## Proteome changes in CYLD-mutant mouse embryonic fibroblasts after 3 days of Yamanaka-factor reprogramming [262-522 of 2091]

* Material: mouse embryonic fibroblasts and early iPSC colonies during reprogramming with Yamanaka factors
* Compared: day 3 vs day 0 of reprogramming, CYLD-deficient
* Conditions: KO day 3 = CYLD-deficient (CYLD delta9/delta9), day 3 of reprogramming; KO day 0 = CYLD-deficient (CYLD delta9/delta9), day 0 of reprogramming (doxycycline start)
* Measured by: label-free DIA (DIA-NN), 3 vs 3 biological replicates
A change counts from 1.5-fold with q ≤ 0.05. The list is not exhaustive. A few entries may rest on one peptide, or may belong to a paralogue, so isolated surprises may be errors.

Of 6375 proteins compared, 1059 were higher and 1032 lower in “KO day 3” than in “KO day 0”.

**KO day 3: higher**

| gene name | name | fold | replicates agreeing | q |
| --- | --- | --- | --- | --- |
| Tubb3 | Tubulin beta-3 chain | 2.9× | 3/3 | 7e-05 |
| Eef1akmt1 | EEF1A lysine methyltransferase 1 | 2.9× | 3/3 | 0.003 |
| Cmss1 | Protein CMSS1 | 2.9× | 3/3 | 0.0002 |
| Galk1 | Galactokinase | 2.9× | 3/3 | 1e-05 |
| Blm | RecQ-like DNA helicase BLM | 2.9× | 3/3 | 0.01 |
| Tmem70 | Transmembrane protein 70, mitochondrial | 2.9× | 3/3 | 0.004 |
| Pomgnt2 | Protein O-linked-mannose beta-1,4-N-acetylglucosaminyltransferase 2 | 2.9× | 3/3 | 0.005 |
| Gm2a | Ganglioside GM2 activator | 2.9× | 3/3 | 0.001 |
| Dhodh | Dihydroorotate dehydrogenase (quinone), mitochondrial | 2.8× | 3/3 | 0.0001 |
| Atic | Bifunctional purine biosynthesis protein ATIC | 2.8× | 3/3 | 6e-05 |
| Ramac | RNA guanine-N7 methyltransferase activating subunit | 2.8× | 3/3 | 0.0005 |
| Uchl1 | Ubiquitin carboxyl-terminal hydrolase isozyme L1 | 2.8× | 3/3 | 2e-05 |
| Them6 | Protein THEM6 | 2.8× | 3/3 | 0.005 |
| Ntmt1 | N-terminal Xaa-Pro-Lys N-methyltransferase 1 | 2.8× | 3/3 | 0.0003 |
| Bzw2 | eIF5-mimic protein 1 | 2.8× | 3/3 | 0.0002 |
| Aacs | Acetoacetyl-CoA synthetase | 2.8× | 3/3 | 2e-05 |
| Gan | Gigaxonin | 2.8× | 3/3 | 0.0003 |
| Carnmt1 | Carnosine N-methyltransferase | 2.8× | 3/3 | 0.004 |
| Aplf | Aprataxin and PNK-like factor | 2.8× | 3/3 | 0.003 |
| Fabp5 | Fatty acid-binding protein 5 | 2.8× | 3/3 | 2e-05 |
| Mettl13 | eEF1A lysine and N-terminal methyltransferase | 2.8× | 3/3 | 5e-05 |
| Ogfod3 | 2-oxoglutarate and iron-dependent oxygenase domain-containing protein 3 | 2.8× | 3/3 | 0.001 |
| Sgta | Small glutamine-rich tetratricopeptide repeat-containing protein alpha | 2.8× | 3/3 | 6e-05 |
| Mat2a | S-adenosylmethionine synthase isoform type-2 | 2.8× | 3/3 | 5e-05 |
| Reep1 | Receptor expression-enhancing protein 1 | 2.8× | 3/3 | 0.008 |
| Pus1 | Pseudouridylate synthase 1 homolog | 2.8× | 3/3 | 5e-05 |
| Ube3c | Ubiquitin-protein ligase E3C | 2.8× | 3/3 | 0.005 |
| Tradd | Tumor necrosis factor receptor type 1-associated DEATH domain protein | 2.8× | 3/3 | 0.003 |
| Usp36 | Ubiquitin carboxyl-terminal hydrolase 36 | 2.7× | 3/3 | 6e-05 |
| Wdr55 | WD repeat-containing protein 55 | 2.7× | 3/3 | 0.0002 |
| Gart | Trifunctional purine biosynthetic protein adenosine-3 | 2.7× | 3/3 | 2e-05 |
| Sinhcaf | SIN3-HDAC complex-associated factor | 2.7× | 3/3 | 0.0003 |
| B4galnt1 | Beta-1,4 N-acetylgalactosaminyltransferase 1 | 2.7× | 3/3 | 0.0008 |
| Chek2 | Serine/threonine-protein kinase Chk2 | 2.7× | 3/3 | 0.002 |
| Nsun2 | RNA cytosine C(5)-methyltransferase NSUN2 | 2.7× | 3/3 | 5e-05 |
| Tle3 | Transducin-like enhancer protein 3 | 2.7× | 3/3 | 0.001 |
| Rabggta | Geranylgeranyl transferase type-2 subunit alpha | 2.7× | 3/3 | 0.04 |
| Pea15 | Astrocytic phosphoprotein PEA-15 | 2.7× | 3/3 | 0.002 |
| Umps | Uridine 5'-monophosphate synthase | 2.7× | 3/3 | 5e-05 |
| Cad | Multifunctional protein CAD | 2.7× | 3/3 | 3e-05 |
| Nudcd2 | NudC domain-containing protein 2 | 2.7× | 3/3 | 3e-05 |
| Tubb4b | Tubulin beta-4B chain | 2.7× | 3/3 | 0.0001 |
| Ube2v1/Ube2v2 | Ubiquitin-conjugating enzyme E2 variant 1 | 2.7× | 3/3 | 0.0005 |
| Xpo5 | Exportin-5 | 2.7× | 3/3 | 7e-05 |
| Rbfa | Putative ribosome-binding factor A, mitochondrial | 2.7× | 3/3 | 7e-05 |
| Atg101 | Autophagy-related protein 101 | 2.7× | 3/3 | 0.0005 |
| Ppp2r1b | Serine/threonine-protein phosphatase 2A 65 kDa regulatory subunit A beta isoform | 2.6× | 3/3 | 0.0002 |
| Ddx50/Ddx21 | ATP-dependent RNA helicase DDX50 | 2.6× | 3/3 | 0.0002 |
| Irf3 | Interferon regulatory factor 3 | 2.6× | 3/3 | 0.0001 |
| Ttc1 | Tetratricopeptide repeat protein 1 | 2.6× | 3/3 | 0.0003 |
| Eif2b1 | Translation initiation factor eIF2B subunit alpha | 2.6× | 3/3 | 4e-05 |
| Snupn | Snurportin-1 | 2.6× | 3/3 | 0.002 |
| Eral1 | GTPase Era, mitochondrial | 2.6× | 3/3 | 6e-05 |
| Tiprl | TIP41-like protein | 2.6× | 3/3 | 0.003 |
| Ivns1abp | Influenza virus NS1A-binding protein homolog | 2.6× | 3/3 | 0.0008 |
| Wars1 | Tryptophan--tRNA ligase, cytoplasmic | 2.6× | 3/3 | 2e-05 |
| Srgap1 | SLIT-ROBO Rho GTPase-activating protein 1 | 2.6× | 3/3 | 0.007 |
| Afg2b | ATPase family gene 2 protein homolog B | 2.6× | 3/3 | 0.003 |
| Ptprz1 | Receptor-type tyrosine-protein phosphatase zeta | 2.6× | 3/3 | 0.0003 |
| Scyl1 | N-terminal kinase-like protein | 2.6× | 3/3 | 5e-05 |
| Trmt2a | tRNA (uracil-5-)-methyltransferase homolog A | 2.6× | 3/3 | 7e-05 |
| Impdh1 | Inosine-5'-monophosphate dehydrogenase 1 | 2.6× | 3/3 | 0.007 |
| Rfk | Riboflavin kinase | 2.6× | 3/3 | 0.01 |
| Polrmt | DNA-directed RNA polymerase, mitochondrial | 2.6× | 3/3 | 0.001 |
| Cmip | C-Maf-inducing protein | 2.5× | 3/3 | 0.0006 |
| Mrpl50 | Large ribosomal subunit protein mL50 | 2.5× | 3/3 | 0.002 |
| Carhsp1 | Calcium-regulated heat stable protein 1 | 2.5× | 3/3 | 6e-05 |
| Ola1 | Obg-like ATPase 1 | 2.5× | 3/3 | 7e-05 |
| Elovl4 | Very long chain fatty acid elongase 4 | 2.5× | 3/3 | 0.0006 |
| Ppa1 | Inorganic pyrophosphatase | 2.5× | 3/3 | 0.0002 |
| Psat1 | Phosphoserine aminotransferase | 2.5× | 3/3 | 2e-05 |
| Sav1 | Protein salvador homolog 1 | 2.5× | 3/3 | 0.008 |
| Slc1a5 | Neutral amino acid transporter B(0) | 2.5× | 3/3 | 3e-05 |
| Elp3 | Elongator complex protein 3 | 2.5× | 3/3 | 7e-05 |
| Slc25a22/Slc25a18 | Mitochondrial glutamate carrier 1 | 2.5× | 3/3 | 4e-05 |
| Qtrt2 | Queuine tRNA-ribosyltransferase accessory subunit 2 | 2.5× | 3/3 | 0.007 |
| Isoc2a | Isochorismatase domain-containing protein 2A | 2.5× | 3/3 | 0.003 |
| Brca1 | Breast cancer type 1 susceptibility protein homolog | 2.5× | 3/3 | 0.006 |
| Fkbp5 | Peptidyl-prolyl cis-trans isomerase FKBP5 | 2.5× | 3/3 | 7e-05 |
| Q3UE31 | Uncharacterized protein KIAA0930 homolog | 2.5× | 3/3 | 0.003 |
| Pafah1b3 | Platelet-activating factor acetylhydrolase IB subunit alpha1 | 2.5× | 3/3 | 0.0003 |
| Mat2b | Methionine adenosyltransferase 2 subunit beta | 2.5× | 3/3 | 9e-05 |
| Gnpnat1 | Glucosamine 6-phosphate N-acetyltransferase | 2.4× | 3/3 | 0.0003 |
| Aven | Cell death regulator Aven | 2.4× | 3/3 | 0.01 |
| Pecr | Peroxisomal trans-2-enoyl-CoA reductase | 2.4× | 3/3 | 0.0002 |
| Lpcat4 | Lysophospholipid acyltransferase LPCAT4 | 2.4× | 3/3 | 0.001 |
| Gcat | 2-amino-3-ketobutyrate coenzyme A ligase, mitochondrial | 2.4× | 3/3 | 0.0001 |
| Fkbp11 | Peptidyl-prolyl cis-trans isomerase FKBP11 | 2.4× | 3/3 | 0.002 |
| Nat10 | RNA cytidine acetyltransferase | 2.4× | 3/3 | 3e-05 |
| Sumo3 | Small ubiquitin-related modifier 3 | 2.4× | 2/2 | 0.01 |
| Thop1 | Thimet oligopeptidase | 2.4× | 3/3 | 0.0004 |
| Gne | Bifunctional UDP-N-acetylglucosamine 2-epimerase/N-acetylmannosamine kinase | 2.4× | 3/3 | 0.0001 |
| Tfb1m | Dimethyladenosine transferase 1, mitochondrial | 2.4× | 3/3 | 0.001 |
| Banf1 | Barrier-to-autointegration factor | 2.4× | 3/3 | 0.0006 |
| Pisd | Phosphatidylserine decarboxylase proenzyme, mitochondrial | 2.4× | 3/3 | 6e-05 |
| Aen | Apoptosis-enhancing nuclease | 2.4× | 3/3 | 0.0003 |
| Fam234a | Protein FAM234A | 2.4× | 3/3 | 0.02 |
| Nudt2 | Bis(5'-nucleosyl)-tetraphosphatase [asymmetrical] | 2.4× | 3/3 | 0.001 |
| Sbno1 | Protein strawberry notch homolog 1 | 2.4× | 3/3 | 0.0007 |
| Baiap2l1 | BAR/IMD domain-containing adapter protein 2-like 1 | 2.4× | 3/3 | 0.0002 |
| Guk1 | Guanylate kinase | 2.4× | 3/3 | 5e-05 |
| Psmg1 | Proteasome assembly chaperone 1 | 2.4× | 3/3 | 0.01 |
| Gpt2 | Alanine aminotransferase 2 | 2.4× | 3/3 | 0.001 |
| Mtg1 | Mitochondrial ribosome-associated GTPase 1 | 2.4× | 3/3 | 0.0003 |
| Tpcn1 | Two pore calcium channel protein 1 | 2.4× | 3/3 | 0.0007 |
| Grpel1 | GrpE protein homolog 1, mitochondrial | 2.4× | 3/3 | 0.0004 |
| Pfdn4 | Prefoldin subunit 4 | 2.4× | 3/3 | 0.02 |
| Rpp38 | Ribonuclease P protein subunit p38 | 2.4× | 3/3 | 0.0008 |
| Itga9 | Integrin alpha-9 | 2.4× | 3/3 | 0.0004 |
| Tonsl | Tonsoku-like protein | 2.4× | 3/3 | 0.002 |
| RtcA | RNA 3'-terminal phosphate cyclase | 2.4× | 3/3 | 0.0002 |
| Elp1 | Elongator complex protein 1 | 2.4× | 3/3 | 5e-05 |
| Tubb2a | Tubulin beta-2A chain | 2.4× | 3/3 | 5e-05 |
| Ercc2 | General transcription and DNA repair factor IIH helicase subunit XPD | 2.4× | 3/3 | 0.0001 |
| Zfyve16 | Zinc finger FYVE domain-containing protein 16 | 2.4× | 3/3 | 0.003 |
| Qdpr | Dihydropteridine reductase | 2.4× | 3/3 | 0.003 |
| Anp32a | Acidic leucine-rich nuclear phosphoprotein 32 family member A | 2.4× | 3/3 | 0.0006 |
| Polr3h | DNA-directed RNA polymerase III subunit RPC8 | 2.4× | 3/3 | 0.008 |
| Fam120b | Constitutive coactivator of peroxisome proliferator-activated receptor gamma | 2.4× | 3/3 | 0.006 |
| Ppm1b/Ppm1a | Protein phosphatase 1B | 2.4× | 3/3 | 0.0002 |
| Med11 | Mediator of RNA polymerase II transcription subunit 11 | 2.3× | 3/3 | 0.0007 |
| Prps1l1 | ribose-phosphate diphosphokinase | 2.3× | 3/3 | 0.0004 |
| Pno1 | RNA-binding protein PNO1 | 2.3× | 3/3 | 3e-05 |
| Dnajc21 | DnaJ homolog subfamily C member 21 | 2.3× | 3/3 | 0.001 |
| Rnf14 | E3 ubiquitin-protein ligase RNF14 | 2.3× | 3/3 | 0.002 |
| Akr1b1 | Aldo-keto reductase family 1 member B1 | 2.3× | 3/3 | 7e-05 |
| Eri1 | 3'-5' exoribonuclease 1 | 2.3× | 3/3 | 0.001 |
| Grk2 | Beta-adrenergic receptor kinase 1 | 2.3× | 3/3 | 0.01 |
| Iqsec2/Iqsec1 | IQ motif and SEC7 domain-containing protein 2 | 2.3× | 3/3 | 0.004 |
| Ckm/Ckb | Creatine kinase M-type | 2.3× | 3/3 | 0.0005 |

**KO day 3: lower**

| symbol | protein name | fold | replicates agreeing | q |
| --- | --- | --- | --- | --- |
| Frs2 | Fibroblast growth factor receptor substrate 2 | 3.3× | 3/3 | 0.0005 |
| Lima1 | LIM domain and actin-binding protein 1 | 3.3× | 3/3 | 9e-06 |
| Sulf1 | Extracellular sulfatase Sulf-1 | 3.3× | 3/3 | 0.0005 |
| Myh10/Myh9 | Myosin-10 | 3.3× | 3/3 | 0.0002 |
| Inf2 | Inverted formin-2 | 3.3× | 3/3 | 2e-05 |
| Soat1 | Sterol O-acyltransferase 1 | 3.3× | 3/3 | 6e-05 |
| Sqle | Squalene monooxygenase | 3.3× | 3/3 | 0.0001 |
| Cd248 | Endosialin | 3.2× | 3/3 | 0.0002 |
| Ric1 | Guanine nucleotide exchange factor subunit RIC1 | 3.2× | 2/2 | 0.002 |
| Ecm1 | Extracellular matrix protein 1 | 3.2× | 3/3 | 0.0001 |
| Zeb1/Zeb2 | Zinc finger E-box-binding homeobox 1 | 3.2× | 3/3 | 0.0002 |
| Fbln5 | Fibulin-5 | 3.2× | 3/3 | 0.0005 |
| Fat1 | FAT atypical cadherin 1 | 3.1× | 3/3 | 1e-05 |
| Tpm4 | Tropomyosin alpha-4 chain | 3.1× | 3/3 | 6e-05 |
| Pclaf | PCNA-associated factor | 3.1× | 3/3 | 0.0009 |
| Ankrd40 | Ankyrin repeat domain-containing protein 40 | 3.1× | 3/3 | 0.0005 |
| Thbd | Thrombomodulin | 3.1× | 3/3 | 6e-05 |
| Daam1 | Disheveled-associated activator of morphogenesis 1 | 3.1× | 3/3 | 0.0002 |
| Clca3a1 | Calcium-activated chloride channel regulator 3A-1 | 3.1× | 3/3 | 5e-05 |
| Iap | IgE-binding protein | 3.1× | 3/3 | 0.003 |
| R3hdm2 | R3H domain-containing protein 2 | 3.1× | 3/3 | 0.003 |
| Igfbp7 | Insulin-like growth factor-binding protein 7 | 3.1× | 3/3 | 0.001 |
| Dlg3 | Disks large homolog 3 | 3.1× | 3/3 | 6e-05 |
| Ftl1 | Ferritin light chain 1 | 3.1× | 3/3 | 9e-05 |
| Col1a1 | Collagen alpha-1(I) chain | 3.1× | 3/3 | 0.002 |
| Cd44 | CD44 antigen | 3.1× | 3/3 | 2e-05 |
| Ccdc14 | Coiled-coil domain-containing protein 14 | 3.1× | 3/3 | 0.0002 |
| Alg8 | Dolichyl pyrophosphate Glc1Man9GlcNAc2 alpha-1,3-glucosyltransferase | 3.1× | 3/3 | 0.0005 |
| Prxl2c | Peroxiredoxin-like 2C | 3.1× | 3/3 | 0.001 |
| Fat3 | Protocadherin Fat 3 | 3.1× | 3/3 | 0.0003 |
| Apbb1 | Amyloid beta precursor protein binding family B member 1 | 3× | 3/3 | 5e-05 |
| Arhgef40 | Rho guanine nucleotide exchange factor 40 | 3× | 3/3 | 5e-05 |
| Rhobtb3 | Rho-related BTB domain-containing protein 3 | 3× | 3/3 | 0.006 |
| Xirp2/Lima1 | Xin actin-binding repeat-containing protein 2 | 3× | 3/3 | 7e-05 |
| Ppp1r18 | Phostensin | 3× | 3/3 | 3e-05 |
| Anxa6 | Annexin A6 | 3× | 3/3 | 1e-05 |
| Ccl2 | C-C motif chemokine 2 | 3× | 3/3 | 0.005 |
| Slc2a1 | Solute carrier family 2, facilitated glucose transporter member 1 | 3× | 3/3 | 9e-05 |
| Sdc2 | Syndecan-2 | 3× | 3/3 | 8e-05 |
| Fstl1 | Follistatin-related protein 1 | 3× | 3/3 | 1e-05 |
| Lamb2 | Laminin subunit beta-2 | 3× | 3/3 | 3e-05 |
| Flt4 | Vascular endothelial growth factor receptor 3 | 3× | 3/3 | 0.0002 |
| Eppk1 | Epiplakin | 3× | 3/3 | 0.003 |
| Glipr2 | Golgi-associated plant pathogenesis-related protein 1 | 2.9× | 3/3 | 0.0002 |
| 2200002D01Rik | RIKEN cDNA 2200002D01 gene | 2.9× | 3/3 | 0.005 |
| Sipa1l1 | Signal-induced proliferation-associated 1-like protein 1 | 2.9× | 3/3 | 3e-05 |
| Col1a2 | Collagen alpha-2(I) chain | 2.9× | 3/3 | 0.002 |
| Plpp3 | Phospholipid phosphatase 3 | 2.9× | 3/3 | 2e-05 |
| Ltbp2 | Latent-transforming growth factor beta-binding protein 2 | 2.9× | 3/3 | 0.0003 |
| Ahnak2 | AHNAK nucleoprotein 2 | 2.9× | 3/3 | 4e-05 |
| Peg3 | Paternally-expressed gene 3 protein | 2.9× | 3/3 | 0.0009 |
| Amotl2 | Angiomotin-like protein 2 | 2.9× | 3/3 | 0.002 |
| Myo1f/Myo1h/Myo1c | Unconventional myosin-If | 2.9× | 3/3 | 0.03 |
| Serinc3 | Serine incorporator 3 | 2.9× | 3/3 | 0.0003 |
| Sirpa | Tyrosine-protein phosphatase non-receptor type substrate 1 | 2.9× | 2/2 | 0.003 |
| Myh9 | Myosin-9 | 2.9× | 3/3 | 0.0001 |
| Tnmd | Tenomodulin | 2.9× | 3/3 | 0.007 |
| Rapgef6 | Rap guanine nucleotide exchange factor (GEF) 6 | 2.9× | 3/3 | 0.02 |
| Steap1 | STEAP1 protein | 2.9× | 3/3 | 0.0002 |
| Timp2 | Metalloproteinase inhibitor 2 | 2.9× | 3/3 | 1e-05 |
| Acox1 | Peroxisomal acyl-coenzyme A oxidase 1 | 2.9× | 3/3 | 5e-05 |
| Gpr156 | Probable G-protein coupled receptor 156 | 2.9× | 3/3 | 0.0002 |
| Dtna | Dystrobrevin alpha | 2.9× | 3/3 | 0.0001 |
| Pibf1 | Progesterone immunomodulatory-binding factor 1 | 2.8× | 3/3 | 0.007 |
| Plpp1 | Phospholipid phosphatase 1 | 2.8× | 3/3 | 0.0001 |
| Vangl1 | Vang-like protein 1 | 2.8× | 3/3 | 0.002 |
| Dkk3 | Dickkopf-related protein 3 | 2.8× | 3/3 | 0.003 |
| Armcx1 | Armadillo repeat-containing X-linked protein 1 | 2.8× | 3/3 | 0.0008 |
| Col5a2 | Collagen alpha-2(V) chain | 2.8× | 3/3 | 0.0005 |
| Rai14 | Ankycorbin | 2.8× | 3/3 | 3e-05 |
| Procr | Endothelial protein C receptor | 2.8× | 3/3 | 0.0002 |
| Il6st | Interleukin-6 receptor subunit beta | 2.8× | 3/3 | 0.0001 |
| Nectin2 | Nectin-2 | 2.8× | 3/3 | 6e-05 |
| Vamp4 | Vesicle-associated membrane protein 4 | 2.8× | 3/3 | 0.0002 |
| Chst14 | Carbohydrate sulfotransferase 14 | 2.8× | 3/3 | 0.0003 |
| Galnt17 | Polypeptide N-acetylgalactosaminyltransferase 17 | 2.7× | 3/3 | 0.002 |
| Fhl2 | Four and a half LIM domains protein 2 | 2.7× | 3/3 | 2e-05 |
| Pcdhgc3 | Protocadherin gamma C3 | 2.7× | 3/3 | 5e-05 |
| Cobll1 | Cordon-bleu protein-like 1 | 2.7× | 3/3 | 0.0003 |
| Steap2 | Metalloreductase STEAP2 | 2.7× | 3/3 | 0.0002 |
| B4galt7 | Beta-1,4-galactosyltransferase 7 | 2.7× | 2/2 | 0.02 |
| Kctd10 | BTB/POZ domain-containing adapter for CUL3-mediated RhoA degradation protein 3 | 2.7× | 3/3 | 0.001 |
| Krt8/Prph/Vim/… | Keratin, type II cytoskeletal 8 | 2.7× | 3/3 | 0.0002 |
| Prr12 | Proline-rich protein 12 | 2.7× | 3/3 | 0.0008 |
| Kansl2 | KAT8 regulatory NSL complex subunit 2 | 2.7× | 2/2 | 0.01 |
| Amfr | E3 ubiquitin-protein ligase AMFR | 2.7× | 3/3 | 0.0001 |
| Atl1/Atl3 | Atlastin-1 | 2.7× | 3/3 | 0.004 |
| Pls1 | Plastin-1 | 2.7× | 3/3 | 0.0001 |
| Erbin | Erbin | 2.7× | 3/3 | 0.0001 |
| Lsp1 | Lymphocyte-specific protein 1 | 2.7× | 3/3 | 0.001 |
| Wwp2 | NEDD4-like E3 ubiquitin-protein ligase WWP2 | 2.7× | 3/3 | 0.01 |
| Znhit1 | Zinc finger HIT domain-containing protein 1 | 2.7× | 2/2 | 0.01 |
| Mospd2 | Motile sperm domain-containing protein 2 | 2.7× | 3/3 | 0.0001 |
| Tmbim6 | Bax inhibitor 1 | 2.7× | 3/3 | 0.0003 |
| Sdcbp2 | Syntenin-2 | 2.7× | 3/3 | 0.0007 |
| Adgrv1/Ppl | Adhesion G-protein coupled receptor V1 | 2.7× | 2/2 | 0.004 |
| Coro2a | Coronin-2A | 2.7× | 3/3 | 0.001 |
| Dcbld2 | Discoidin, CUB and LCCL domain-containing protein 2 | 2.7× | 3/3 | 0.0008 |
| S1pr2 | Sphingosine 1-phosphate receptor 2 | 2.7× | 3/3 | 0.0004 |
| Lgals3 | Galectin-3 | 2.7× | 3/3 | 7e-05 |
| Myh14 | Myosin-14 | 2.6× | 3/3 | 0.03 |
| Gja1 | Gap junction alpha-1 protein | 2.6× | 3/3 | 3e-05 |
| Atrnl1 | Attractin-like protein 1 | 2.6× | 3/3 | 0.0008 |
| Crim1 | Cysteine-rich motor neuron 1 protein | 2.6× | 3/3 | 0.0006 |
| Cnn2 | Calponin-2 | 2.6× | 3/3 | 5e-05 |
| Acta1 | Actin, alpha skeletal muscle | 2.6× | 3/3 | 0.002 |
| Serhl | Serine hydrolase-like protein | 2.6× | 3/3 | 0.03 |
| Bgn | Biglycan | 2.6× | 3/3 | 0.0002 |
| Dbn1 | Drebrin | 2.6× | 3/3 | 0.0001 |
| Prnp | Major prion protein | 2.6× | 3/3 | 0.0007 |
| Actb/Actg1 | Actin, cytoplasmic 1 | 2.6× | 3/3 | 0.0002 |
| Ptprk | Receptor-type tyrosine-protein phosphatase kappa | 2.6× | 3/3 | 0.001 |
| Fzd2 | Frizzled-2 | 2.6× | 3/3 | 0.0001 |
| Sestd1 | SEC14 domain and spectrin repeat-containing protein 1 | 2.6× | 3/3 | 0.0005 |
| Loxl4 | Lysyl oxidase homolog 4 | 2.6× | 3/3 | 6e-05 |
| Cd63 | CD63 antigen | 2.6× | 3/3 | 0.008 |
| St3gal2 | CMP-N-acetylneuraminate-beta-galactosamide-alpha-2,3-sialyltransferase 2 | 2.6× | 3/3 | 0.0009 |
| mt-Co3 | Cytochrome c oxidase subunit 3 | 2.6× | 3/3 | 0.0001 |
| Ctdspl2 | CTD small phosphatase-like protein 2 | 2.6× | 3/3 | 0.0008 |
| Hmox1 | Heme oxygenase 1 | 2.5× | 3/3 | 0.0002 |
| Gpr176 | G-protein coupled receptor 176 | 2.5× | 3/3 | 0.002 |
| Ahnak | AHNAK nucleoprotein (desmoyokin) | 2.5× | 3/3 | 4e-05 |
| Cdh2 | Cadherin-2 | 2.5× | 3/3 | 0.0002 |
| Selenok | Selenoprotein K | 2.5× | 3/3 | 0.0002 |
| Pip5k1a | Phosphatidylinositol 4-phosphate 5-kinase type-1 alpha | 2.5× | 3/3 | 0.0001 |
| Thbs2 | Thrombospondin-2 | 2.5× | 3/3 | 0.003 |
| Tmem129 | E3 ubiquitin-protein ligase TM129 | 2.5× | 3/3 | 0.001 |
| Nab2 | NGFI-A-binding protein 2 | 2.5× | 3/3 | 0.005 |
| Yif1a | Protein YIF1A | 2.5× | 3/3 | 0.0004 |
| Dapk3 | Death-associated protein kinase 3 | 2.5× | 3/3 | 0.0001 |
| Tspan2 | Tetraspanin-2 | 2.5× | 3/3 | 0.001 |